== Proteins biotinylated by lumen-targeted PsbO-APEX2 versus wild-type background in Synechocystis sp. PCC 6803 [1-152 of 305] ==

APEX2 is an engineered peroxidase that, given biotin phenol and a brief pulse of hydrogen peroxide, tags proteins within roughly 20 nm with biotin, so they can be pulled down on streptavidin. Here APEX2 was fused to PsbO, a luminal subunit of the photosystem II oxygen-evolving complex, in the cyanobacterium Synechocystis sp. PCC 6803. Streptavidin pull-downs from this strain were compared with pull-downs from wild-type cells given the same labelling treatment, which captures naturally biotinylated proteins and proteins that stick to the beads.

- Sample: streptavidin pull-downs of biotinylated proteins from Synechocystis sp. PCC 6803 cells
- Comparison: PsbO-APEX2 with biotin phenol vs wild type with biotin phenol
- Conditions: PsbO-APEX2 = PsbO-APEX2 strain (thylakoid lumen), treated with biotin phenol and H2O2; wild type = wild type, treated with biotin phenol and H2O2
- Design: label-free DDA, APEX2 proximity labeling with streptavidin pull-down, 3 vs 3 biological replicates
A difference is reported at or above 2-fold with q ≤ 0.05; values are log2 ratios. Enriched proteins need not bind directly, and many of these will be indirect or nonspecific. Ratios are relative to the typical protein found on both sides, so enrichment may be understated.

Of 1333 proteins tested, 305 were enriched.

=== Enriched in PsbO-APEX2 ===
id,protein_name,log2_ratio
slr1924,"D-alanyl-D-alanine carboxypeptidase, periplasmic protein",+7.6
sll1770,Uncharacterized protein sll1770,+7.0
futA2,Iron uptake protein A2,+6.7
slr1409,WD repeat-containing protein slr1409,+6.6
ctpA,Carboxyl-terminal-processing protease,+6.4
sll1680,peptide-methionine (R)-S-oxide reductase,+6.3
slr1273,Slr1273 protein,+5.9
slr0191,"amidase enhancer, periplasmic protein",+5.9
sll0470,Sll0470 protein,+5.8
sll1837,"periplasmic protein, function unknown",+5.7
slr2004,"periplasmic protein, function unknown",+5.7
psbU,Photosystem II extrinsic protein U,+5.5
sll0777,putative carboxypeptidase,+5.4
ccsB,Cytochrome c biogenesis protein CcsB,+5.3
sll0408,Putative thylakoid lumen peptidyl-prolyl cis-trans isomerase sll0408,+5.3
sll1785,"periplasmic protein, function unknown",+5.2
slr1535,Slr1535 protein,+5.2
psbV,Photosystem II extrinsic protein V,+5.0
petA,Cytochrome f,+5.0
slr1331,periplasmic processing protease,+4.8
sll0645,unknown protein,+4.8
slr1962,probable extracellular solute-binding protein,+4.7
sll0274,Sll0274 protein,+4.7
ssl2814,unknown protein,+4.6
sll0443,unknown protein,+4.5
sll0931,Sll0931 protein,+4.4
sll1390,Sll1390 protein,+4.4
sll0325,Sll0325 protein,+4.4
flpA,Protein FLAP1 homolog A,+4.4
sll1071,Sll1071 protein,+4.4
sll1314,"putative C4-dicarboxylase binding protein, periplasmic protein",+4.3
sll0595,unknown protein,+4.3
sll0301,Sll0301 protein,+4.2
slr0924,"periplasmic protein, function unknown",+4.2
slr1681,unknown protein,+4.2
ycf3,Photosystem I assembly protein Ycf3,+4.2
sll1699,oligopeptide-binding protein of oligopeptide ABC transporter,+4.1
slr0559,periplasmic binding protein of ABC transporter for natural amino acids,+4.1
slr0243,Slr0243 protein,+4.1
psbP,CyanoP,+4.1
txlA,Thiol:disulfide interchange protein TxlA homolog,+4.1
slr1668,"periplasmic protein, function unknown (target gene of sycrp1)",+4.0
slr1796,Thylakoid membrane protein slr1796,+4.0
sll0066,unknown protein,+4.0
msrA2,Peptide methionine sulfoxide reductase MsrA 2,+4.0
slr1173,Slr1173 protein,+4.0
slr0534,probable transglycosylase,+4.0
slr1721,Slr1721 protein,+4.0
sll1338,unknown protein,+3.9
sll1784,"periplasmic protein, function unknown",+3.9
slr1821,Putative zinc metalloprotease slr1821,+3.8
sll1358,"putative oxalate decarboxylase, periplasmic protein",+3.8
psbQ,CyanoQ,+3.8
miaB,tRNA-2-methylthio-N(6)-dimethylallyladenosine synthase,+3.7
sll0227,Probable peptidyl-prolyl cis-trans isomerase sll0227,+3.7
slr0151,unknown protein,+3.7
slr1761,"FKBP-type peptidyl-prolyl cis-trans isomerase, periplasmic protein",+3.7
chlB,Light-independent protochlorophyllide reductase subunit B,+3.6
lipA1,Lipoyl synthase 1,+3.6
sll0008,unknown protein,+3.6
slr0708,"periplasmic protein, function unknown",+3.6
psbO,Photosystem II extrinsic protein O,+3.6
slr0145,unknown protein,+3.5
rbpA,Putative RNA-binding protein RbpA,+3.5
ycf48,Photosystem II assembly lipoprotein Ycf48,+3.5
slr1055,magnesium protoporphyrin IX chelatase subunit H,+3.5
slr1263,Slr1263 protein,+3.5
sll1315,unknown protein,+3.5
sll1306,"periplasmic protein, function unknown",+3.5
slr1579,Slr1579 protein,+3.5
sll0221,bacterioferritin comigratory protein,+3.5
slr1859,anti-sigma f factor antagonist,+3.4
ctaC,Cytochrome c oxidase subunit 2,+3.4
sll1104,periplasmic substrate-binding protein of a TRAP-type permease that mediates sodium-dependent glutamate transport GtrC,+3.4
sll1481,ABC-transporter membrane fusion protein,+3.4
dspA,Drug sensory protein A,+3.4
sll1833,penicillin-binding protein,+3.4
sll1762,"periplasmic protein, putative polar amino acid transport system substrate-binding protein",+3.4
psaL,Photosystem I reaction center subunit XI,+3.3
sll0148,Sll0148 protein,+3.3
slr1276,Slr1276 protein,+3.3
hypB,Hydrogenase maturation factor HypB,+3.2
slr1624,Slr1624 protein,+3.1
hhoA,Putative serine protease HhoA,+3.1
sll0141,Sll0141 protein,+3.1
slr0288,glutamate--ammonia ligase,+3.1
gmhA,Phosphoheptose isomerase,+3.1
sll1979,Sll1979 protein,+3.1
slr0442,unknown protein,+3.0
psb27,Photosystem II lipoprotein Psb27,+3.0
sll1181,similar to hemolysin secretion protein,+3.0
sll1695,pilin polypeptide PilA2,+2.9
slr1744,"N-acetylmuramoyl-L-alanine amidase, periplasmic protein",+2.9
menD,2-succinyl-5-enolpyruvyl-6-hydroxy-3-cyclohexene-1-carboxylate synthase,+2.9
sppA,Protease 4,+2.9
frr,Ribosome-recycling factor,+2.8
slr1507,Slr1507 protein,+2.8
sll1089,"periplasmic protein, function unknown",+2.8
sll0314,"periplasmic protein, function unknown",+2.8
slr1900,Slr1900 protein,+2.8
psbL,Photosystem II reaction center protein L,+2.8
mnmA,tRNA-specific 2-thiouridylase MnmA,+2.8
slr2018,unknown protein,+2.7
cph1,Phytochrome-like protein Cph1,+2.7
sll1688,threonine synthase,+2.7
ftsH2,ATP-dependent zinc metalloprotease FtsH 2,+2.7
sll0814,Sll0814 protein,+2.7
sll0034,putative carboxypeptidase,+2.7
slr1506,Slr1506 protein,+2.7
slr1670,unknown protein,+2.6
sll0149,Sll0149 protein,+2.6
gshB,Glutathione synthetase,+2.6
sll1949,unknown protein,+2.6
def,Peptide deformylase,+2.6
slr0280,Slr0280 protein,+2.6
glsA,Glutaminase,+2.6
slr0586,Slr0586 protein,+2.5
sll1702,Ycf51-like protein,+2.5
slr1971,Slr1971 protein,+2.5
slr1212,similar to two-component sensor histidine kinase,+2.5
thiO/thiG,Bifunctional protein ThiO/ThiG,+2.5
nrdA,Ribonucleoside-diphosphate reductase subunit alpha,+2.5
bioB,Biotin synthase,+2.4
slr1841,probable porin,+2.4
sll1783,Uncharacterized protein sll1783,+2.4
sll0625,unknown protein,+2.4
petC2,Cytochrome b6-f complex iron-sulfur subunit 2,+2.4

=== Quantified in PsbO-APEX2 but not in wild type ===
gene_name,description,replicates_detected
sll0997,Probable thylakoid lumen protein sll0997,3/3
slr2048,"periplasmic protein, function unknown",3/3
slr1160,"periplasmic protein, function unknown",3/3
lepB1,Probable signal peptidase I-1,3/3
sll1737,Tic20 family protein,3/3
sll0319,"periplasmic protein, function unknown",3/3
sll0224,amino-acid ABC transporter binding protein,3/3
sll0630,unknown protein,3/3
sll1378,"periplasmic protein, function unknown",3/3
slr1944,"periplasmic protein, function unknown",3/3
slr1410,Uncharacterized WD repeat-containing protein slr1410,3/3
sll0064,"periplasmic protein, putative polar amino acid transport system substrate-binding protein",3/3
slr1232,unknown protein,3/3
slr1406,"periplasmic protein, function unknown",3/3
slr0841,"periplasmic protein, function unknown",3/3
slr1196,"periplasmic protein, function unknown",3/3
sll0172,"periplasmic protein, function unknown",3/3
slr0431,Slr0431 protein,3/3
slr0903,Uncharacterized protein slr0903,3/3
slr1869,unknown protein,3/3
sll1167,unknown protein,3/3
slr1950,copper-transporting P-type ATPase CtaA,3/3
slr1187,unknown protein,3/3
sll1020,probable glycosyltransferase,3/3
slr0993,putative peptidase,3/3

Most strongly enriched proteins carry signal peptides and are annotated as periplasmic or thylakoid-luminal, including the oxygen-evolving complex subunits PsbU and PsbV, cytochrome f and the D1-processing protease CtpA. Many cyanobacterial proteins are found in both the periplasm and the thylakoid lumen, so a periplasmic annotation does not rule out a luminal location. This control does not remove cytoplasmic proteins tagged by newly made fusion protein before import, so some enriched proteins may be labelling background.